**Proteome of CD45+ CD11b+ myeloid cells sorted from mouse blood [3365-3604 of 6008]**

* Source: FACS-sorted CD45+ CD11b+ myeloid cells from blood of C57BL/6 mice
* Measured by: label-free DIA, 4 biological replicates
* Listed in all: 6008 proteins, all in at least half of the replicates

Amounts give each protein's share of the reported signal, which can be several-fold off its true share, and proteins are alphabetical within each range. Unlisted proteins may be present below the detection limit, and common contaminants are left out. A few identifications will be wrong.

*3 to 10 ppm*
* Acp2 Lysosomal acid phosphatase [P24638]
* Adprh ADP-ribosylhydrolase ARH1 [P54923]
* Agpat5 1-acyl-sn-glycerol-3-phosphate acyltransferase epsilon [Q9D1E8]
* Aktip AKT-interacting protein [Q64362]
* Alg2 Alpha-1,3/1,6-mannosyltransferase ALG2 [Q9DBE8]
* Anapc2 Anaphase-promoting complex subunit 2 [Q8BZQ7]
* Aoah Acyloxyacyl hydrolase [O35298]
* Arfgap2 ADP-ribosylation factor GTPase-activating protein 2 [Q99K28]
* Arhgap26 Rho GTPase-activating protein 26 [Q6ZQ82]
* Arhgef37 Rho guanine nucleotide exchange factor 37 [E9Q5R6]
* Armt1 Damage-control phosphatase ARMT1 [A6H630]
* Asb7 Ankyrin repeat and SOCS box protein 7 [Q91ZU0]
* Ascc3 Activating signal cointegrator 1 complex subunit 3 [E9PZJ8]
* Ash2l Set1/Ash2 histone methyltransferase complex subunit ASH2 [Q91X20]
* Aspscr1 Tether containing UBX domain for GLUT4 [Q8VBT9]
* Atad2 ATPase family AAA domain-containing protein 2 [G3X963]
* Atg9a Autophagy-related protein 9A [Q68FE2]
* Atrx Transcriptional regulator ATRX [Q61687]
* Bag6 Large proline-rich protein BAG6 [Q9Z1R2]
* Bank1 B-cell scaffold protein with ankyrin repeats [Q80VH0]
* Bcap29 B-cell receptor-associated protein 29 [Q61334]
* Bpnt1 3'(2'),5'-bisphosphate nucleotidase 1 [Q9Z0S1]
* Bpnt2 Golgi-resident adenosine 3',5'-bisphosphate 3'-phosphatase [Q80V26]
* Bptf Bromodomain PHD finger transcription factor [A2A654]
* Btd Biotinidase [Q8CIF4]
* Cbfb Core-binding factor subunit beta [Q08024]
* Ccdc124 Coiled-coil domain-containing protein 124 [Q9D8X2]
* Cd1d1 Antigen-presenting glycoprotein CD1d1 [P11609]
* Cd300lf CD300 molecule like family member F [A2A6Z2]
* Cdk1 Cyclin-dependent kinase 1 [P11440]
* Cebpe CCAAT/enhancer-binding protein epsilon [Q6PZD9]
* Cers6 Ceramide synthase 6 [Q8C172]
* Cfdp1 Craniofacial development protein 1 [O88271]
* Chd8 Chromodomain-helicase-DNA-binding protein 8 [Q09XV5]
* Chmp2b Charged multivesicular body protein 2b [Q8BJF9]
* Clec2d C-type lectin domain family 2 member D [Q91V08]
* Col4a2 Collagen alpha-2(IV) chain [P08122]
* Cops7b COP9 signalosome complex subunit 7b [Q8BV13]
* Cox7a2 Cytochrome c oxidase subunit 7A2, mitochondrial [P48771]
* Crk Adapter molecule crk [Q64010]
* Ctr9 RNA polymerase-associated protein CTR9 homolog [Q62018]
* Cul4a Cullin-4A [Q3TCH7]
* Cwf19l1 CWF19-like protein 1 [Q8CI33]
* Cxcl5 C-X-C motif chemokine 5 [P50228]
* Cyb5r1 NADH-cytochrome b5 reductase 1 [Q9DB73]
* Dcaf7 DDB1- and CUL4-associated factor 7 [P61963]
* Dcakd Dephospho-CoA kinase domain-containing protein [Q8BHC4]
* Dck Deoxycytidine kinase [P43346]
* Ddx56 Probable ATP-dependent RNA helicase DDX56 [Q9D0R4]
* Dennd1c DENN domain-containing protein 1C [Q8CFK6]
* Dennd4c DENN domain-containing protein 4C [A6H8H2]
* Dennd5a DENN domain-containing protein 5A [Q6PAL8]
* Dhrs9 Dehydrogenase/reductase SDR family member 9 [Q58NB6]
* Dhx29 ATP-dependent RNA helicase DHX29 [Q6PGC1]
* Dhx30 ATP-dependent RNA helicase DHX30 [Q99PU8]
* Dock1 Dedicator of cytokinesis protein 1 [Q8BUR4]
* Dolpp1 Dolichyldiphosphatase 1 [Q9JMF7]
* Dtymk Thymidylate kinase [P97930]
* Eif2a Eukaryotic translation initiation factor 2A [Q8BJW6]
* Elac2 Zinc phosphodiesterase ELAC protein 2 [Q80Y81]
* Elp2 Elongator complex protein 2 [Q91WG4]
* Emc3 ER membrane protein complex subunit 3 [Q99KI3]
* Enah Protein enabled homolog [Q03173]
* Erbin Erbin [Q80TH2]
* Fam114a2 Protein FAM114A2 [Q8VE88]
* Ferry3 FERRY endosomal RAB5 effector complex subunit 3 [Q91YN0]
* Fgd4 FYVE, RhoGEF and PH domain-containing protein 4 [Q91ZT5]
* Fip1l1 Pre-mRNA 3'-end-processing factor FIP1 [Q9D824]
* Fmr1 Fragile X messenger ribonucleoprotein 1 [P35922]
* Foxk1 Forkhead box protein K1 [P42128]
* Fuca2 Plasma alpha-L-fucosidase [Q99KR8]
* Fut8 Alpha-(1,6)-fucosyltransferase [Q9WTS2]
* Fyn Tyrosine-protein kinase Fyn [P39688]
* Galk2 N-acetylgalactosamine kinase [Q68FH4]
* Galnt10 Polypeptide N-acetylgalactosaminyltransferase 10 [Q6P9S7]
* Gatad2b Transcriptional repressor p66-beta [Q8VHR5]
* Gdap2 Ganglioside-induced differentiation-associated protein 2 [Q9DBL2]
* Gimap9 GTPase IMAP family member 9 [G3X987]
* Gm20431 Predicted gene 20431 [E9PY39]
* Gm20547 Complement C2 [B8JJN0]
* Gm2a Ganglioside GM2 activator [Q60648]
* Gmfb Glia maturation factor beta [Q9CQI3]
* Golga3 Golgin subfamily A member 3 [P55937]
* Golph3 Golgi phosphoprotein 3 [Q9CRA5]
* Gosr2 Golgi SNAP receptor complex member 2 [O35166]
* Gtf2f1 General transcription factor IIF subunit 1 [Q3THK3]
* Hat1 Histone acetyltransferase type B catalytic subunit [Q8BY71]
* Hccs Holocytochrome c-type synthase [P53702]
* Hgs Hepatocyte growth factor-regulated tyrosine kinase substrate [Q99LI8]
* Hgsnat Heparan-alpha-glucosaminide N-acetyltransferase [Q3UDW8]
* Hibadh 3-hydroxyisobutyrate dehydrogenase, mitochondrial [Q99L13]
* Htatsf1 17S U2 SnRNP complex component HTATSF1 [Q8BGC0]
* Ifih1 Interferon-induced helicase C domain-containing protein 1 [Q8R5F7]
* Ighm Immunoglobulin heavy constant mu [A0A075B5P6]
* Igtp Immunity-related GTPase family M protein 3 [Q9DCE9]
* Il2rg Cytokine receptor common subunit gamma [P34902]
* Ints10 Integrator complex subunit 10 [Q8K2A7]
* IntS13 Integrator complex subunit 13 [Q8QZV7]
* Irf2 Interferon regulatory factor 2 [P23906]
* Irf5 Interferon regulatory factor 5 [P56477]
* Itga2b Integrin alpha-IIb [Q9QUM0]
* Itga6 Integrin alpha-6 [Q61739]
* Itpr1 Inositol 1,4,5-trisphosphate-gated calcium channel ITPR1 [P11881]
* Iws1 Protein IWS1 homolog [Q8C1D8]
* Klhl9 Kelch-like protein 9 [Q6ZPT1]
* Kntc1 Kinetochore-associated protein 1 [Q8C3Y4]
* Kri1 Protein KRI1 homolog [Q8VDQ9]
* Lgals3bp Galectin-3-binding protein [Q07797]
* Lrrfip2 Leucine-rich repeat flightless-interacting protein 2 [A0A1L1SSC0]
* Lsm14a Protein LSM14 homolog A [Q8K2F8]
* Ly9 T-lymphocyte surface antigen Ly-9 [Q01965]
* Lypla2 Acyl-protein thioesterase 2 [Q9WTL7]
* Mad2l1 Mitotic spindle assembly checkpoint protein MAD2A [Q9Z1B5]
* Maea E3 ubiquitin-protein transferase MAEA [Q4VC33]
* Mbl2 Mannose-binding protein C [P41317]
* Mbtps1 Membrane-bound transcription factor site-1 protease [Q9WTZ2]
* Mccc2 Methylcrotonoyl-CoA carboxylase beta chain, mitochondrial [Q3ULD5]
* Mcl1 Induced myeloid leukemia cell differentiation protein Mcl-1 homolog [P97287]
* Megf8 Multiple epidermal growth factor-like domains protein 8 [P60882]
* Mettl2 tRNA N(3)-cytidine methyltransferase METTL2 [Q8BMK1]
* Mfap2 Microfibrillar-associated protein 2 [P55002]
* Mia3 Transport and Golgi organization protein 1 homolog [A0A0R4J2D3]
* Micu1 Calcium uptake protein 1, mitochondrial [Q8VCX5]
* Mrpl43 Large ribosomal subunit protein mL43 [Q99N89]
* Mrpl9 Large ribosomal subunit protein bL9m [Q99N94]
* Mrto4 mRNA turnover protein 4 homolog [Q9D0I8]
* Mtfr1l Mitochondrial fission regulator 1-like [Q9CWE0]
* Myef2 Myelin expression factor 2 [Q8C854]
* Napa Alpha-soluble NSF attachment protein [Q9DB05]
* Ndufa2 NADH dehydrogenase [ubiquinone] 1 alpha subcomplex subunit 2 [Q9CQ75]
* Nfatc1 Nuclear factor of activated T cells, cytoplasmic, calcineurin dependent 1 [B5B2N2]
* Nfkb2 Nuclear factor NF-kappa-B p100 subunit [Q9WTK5]
* Ninj1 Ninjurin-1 [O70131]
* Nle1 Notchless protein homolog 1 [Q8VEJ4]
* Nosip Nitric oxide synthase-interacting protein [Q9D6T0]
* Npl N-acetylneuraminate lyase [Q9DCJ9]
* Nufip2 FMR1-interacting protein NUFIP2 [Q5F2E7]
* Oga Protein O-GlcNAcase [Q9EQQ9]
* Ogt UDP-N-acetylglucosamine--peptide N-acetylglucosaminyltransferase 110 kDa subunit [Q8CGY8]
* Osbpl1a Oxysterol-binding protein-related protein 1 [Q91XL9]
* Otulin Ubiquitin thioesterase otulin [Q3UCV8]
* Papss2 Bifunctional 3'-phosphoadenosine 5'-phosphosulfate synthase 2 [O88428]
* Parg Poly(ADP-ribose) glycohydrolase [O88622]
* Parp12 Protein mono-ADP-ribosyltransferase PARP12 [Q8BZ20]
* Pc Pyruvate carboxylase, mitochondrial [Q05920]
* Pcca Propionyl-CoA carboxylase alpha chain, mitochondrial [Q91ZA3]
* Pccb Propionyl-CoA carboxylase beta chain, mitochondrial [Q99MN9]
* Pdcd11 Protein RRP5 homolog [Q6NS46]
* Pde6d Retinal rod rhodopsin-sensitive cGMP 3',5'-cyclic phosphodiesterase subunit delta [O55057]
* Pdxdc1 Pyridoxal-dependent decarboxylase domain-containing protein 1 [Q99K01]
* Pgls 6-phosphogluconolactonase [Q9CQ60]
* Phactr4 Phosphatase and actin regulator 4 [Q501J7]
* Pigu GPI-anchor transamidase component PIGU [Q8K358]
* Pilrb2 Paired immunoglobulin-like type 2 receptor beta-2 [Q2YFS1]
* Pip5k1c Phosphatidylinositol 4-phosphate 5-kinase type-1 gamma [O70161]
* Pnpla2 Patatin-like phospholipase domain-containing protein 2 [Q8BJ56]
* Pofut1 GDP-fucose protein O-fucosyltransferase 1 [Q91ZW2]
* Ppp3r1 Calcineurin subunit B type 1 [Q63810]
* Praf2 PRA1 family protein 2 [Q9JIG8]
* Prkca Protein kinase C [Q4VA93]
* Prkrip1 PRKR-interacting protein 1 [Q9CWV6]
* Psmg3 Proteasome assembly chaperone 3 [Q9CZH3]
* Pten Phosphatidylinositol 3,4,5-trisphosphate 3-phosphatase and dual-specificity protein phosphatase PTEN [O08586]
* Pus1 Pseudouridylate synthase 1 homolog [Q9WU56]
* Pus10 tRNA pseudouridine synthase Pus10 [Q9D3U0]
* Pwp1 Periodic tryptophan protein 1 homolog [Q99LL5]
* Pxylp1 2-phosphoxylose phosphatase 1 [Q8BHA9]
* Q9D937 Uncharacterized protein C11orf98 homolog
* Q9D9H8 Mitochondrial protein C2orf69 homolog
* Rab37 Ras-related protein Rab-37 [Q9JKM7]
* Rab3gap2 Rab3 GTPase-activating protein non-catalytic subunit [Q8BMG7]
* Rab43 Ras-related protein Rab-43 [Q8CG50]
* Rabgap1l Rab GTPase-activating protein 1-like [A6H6A9]
* Rasa1 Ras GTPase-activating protein 1 [E9PYG6]
* Rassf4 Ras association domain-containing protein 4 [Q8CB96]
* Rbm15b Putative RNA-binding protein 15B [Q6PHZ5]
* Rbms1 RNA-binding motif, single-stranded-interacting protein 1 [Q91W59]
* Rbx1 E3 ubiquitin-protein ligase RBX1 [P62878]
* Rchy1 RING finger and CHY zinc finger domain-containing protein 1 [Q9CR50]
* Rcor1 REST corepressor 1 [Q8CFE3]
* Recql ATP-dependent DNA helicase Q1 [Q9Z129]
* Rfc3 Replication factor C subunit 3 [Q8R323]
* Rnase6 Ribonuclease K6 [Q3V3L3]
* Rnf113a2 Ring finger protein 113A2 [Q14B01]
* Rnf114 E3 ubiquitin-protein ligase RNF114 [Q9ET26]
* Rnf2 E3 ubiquitin-protein ligase RING2 [Q9CQJ4]
* Runx3 Runt-related transcription factor 3 [Q64131]
* Sap30 Histone deacetylase complex subunit SAP30 [O88574]
* Scarb2 Lysosome membrane protein 2 [O35114]
* Scrg1 Scrapie-responsive protein 1 [O88745]
* Sec24a SEC24 homolog A, COPII coat complex component [A2AA71]
* Selenoo Protein adenylyltransferase SelO, mitochondrial [Q9DBC0]
* Sema4d Semaphorin-4D [O09126]
* Slc43a1 Large neutral amino acids transporter small subunit 3 [Q8BSM7]
* Smarca2 SWI/SNF-related matrix-associated actin-dependent regulator of chromatin subfamily A member 2 [Q6DIC0]
* Smarce1 SWI/SNF-related matrix-associated actin-dependent regulator of chromatin subfamily E member 1 [O54941]
* Smdt1 Essential MCU regulator, mitochondrial [Q9DB10]
* Sntb2 Beta-2-syntrophin [Q61235]
* Stard10 START domain-containing protein 10 [Q9JMD3]
* Stat5a Signal transducer and activator of transcription 5A [P42230]
* Stoml2 Stomatin-like protein 2, mitochondrial [Q99JB2]
* Strip1 Striatin-interacting protein 1 [Q8C079]
* Suv39h1 Histone-lysine N-methyltransferase SUV39H1 [O54864]
* Taok2 Serine/threonine-protein kinase TAO2 [Q6ZQ29]
* Tbc1d10b TBC1 domain family member 10B [Q8BHL3]
* Tbck TBC domain-containing protein kinase-like protein [Q8BM85]
* Tdrd7 Tudor domain-containing protein 7 [Q8K1H1]
* Terf2 Telomeric repeat-binding factor 2 [E9QM06]
* Tesk2 Dual specificity testis-specific protein kinase 2 [Q8VCT9]
* Tfg Trk-fused gene [Q9Z1A1]
* Tmed5 Transmembrane emp24 domain-containing protein 5 [Q9CXE7]
* Tmem38b Trimeric intracellular cation channel type B [Q9DAV9]
* Tnfsf14 Tumor necrosis factor ligand superfamily member 14 [Q9QYH9]
* Tradd Tumor necrosis factor receptor type 1-associated DEATH domain protein [Q3U0V2]
* Trappc1 Trafficking protein particle complex subunit 1 [Q5NCF2]
* Trim34a E3 ubiquitin-protein ligase TRIM34A [Q99PP6]
* Trpm7 Transient receptor potential cation channel subfamily M member 7 [Q923J1]
* Ttc7a Tetratricopeptide repeat protein 7A [Q8BGB2]
* Ttr Transthyretin [P07309]
* Ube2k Ubiquitin-conjugating enzyme E2 K [P61087]
* Uchl5 Ubiquitin carboxyl-terminal hydrolase isozyme L5 [Q9WUP7]
* Ufl1 E3 UFM1-protein ligase 1 [Q8CCJ3]
* Utp14a U3 small nucleolar RNA-associated protein 14 homolog A [Q640M1]
* Utp4 U3 small nucleolar RNA-associated protein 4 homolog [Q8R2N2]
* Vapb Vesicle-associated membrane protein-associated protein B [Q9QY76]
* Vma22 Vacuolar ATPase assembly protein VMA22 [Q8VE99]
* Vps39 Vam6/Vps39-like protein [Q8R5L3]
* Vsir V-type immunoglobulin domain-containing suppressor of T-cell activation [Q9D659]
* Wdr4 tRNA (guanine-N(7)-)-methyltransferase non-catalytic subunit WDR4 [Q9EP82]
* Wdr43 WD repeat-containing protein 43 [Q6ZQL4]
* Wdr45b WD repeat domain phosphoinositide-interacting protein 3 [Q9CR39]
* Wdr70 WD repeat-containing protein 70 [Q3TWF6]
* Zc3h13 Zinc finger CCCH domain-containing protein 13 [E9Q784]
* Zdhhc3 Palmitoyltransferase ZDHHC3 [Q8R173]
* Zmat2 Zinc finger matrin-type protein 2 [Q9CPW7]
* Znf326 DBIRD complex subunit ZNF326 [O88291]
* Znf787 Zinc finger protein 787 [Q8BIF9]
* Znf830 Zinc finger protein 830 [Q8R1N0]
* Zranb2 Zinc finger Ran-binding domain-containing protein 2 [Q9R020]
* Zw10 Centromere/kinetochore protein zw10 homolog [O54692]